# Homo sapiens A8K8K1 RNA 3'-terminal-phosphate cyclase (ATP)

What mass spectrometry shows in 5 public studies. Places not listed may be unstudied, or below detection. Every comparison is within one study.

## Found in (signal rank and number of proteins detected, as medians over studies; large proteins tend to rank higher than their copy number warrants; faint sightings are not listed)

coronary artery smooth muscle cells: no. 1300 of 3700 (2 studies, 1200 to 1500)
T2 cells: no. 1800 of 4700 (1 study)
T24 cells: no. 3200 of 5700 (1 study)
gingival fibroblasts (Homo sapiens with Human alphaherpesvirus 1): no. 3300 of 5200 (1 study)